Leishmania donovani LDBPK_201190 (Endo-1,4-beta-xylanase z-like protein)

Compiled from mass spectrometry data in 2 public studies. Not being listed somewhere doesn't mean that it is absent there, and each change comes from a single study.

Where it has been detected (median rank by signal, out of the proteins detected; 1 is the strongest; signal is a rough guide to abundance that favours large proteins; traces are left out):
- cultured cells: rank 1400 of 5600 (1 study)
- axenic amastigotes: rank 1300 of 2500 (1 study)

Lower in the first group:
- 48 h spermidine starvation vs spermidine-supplemented 0 h — Leishmania donovani spermidine synthase deletion (del-spdsyn) promastigotes — 1.3-fold (n=3)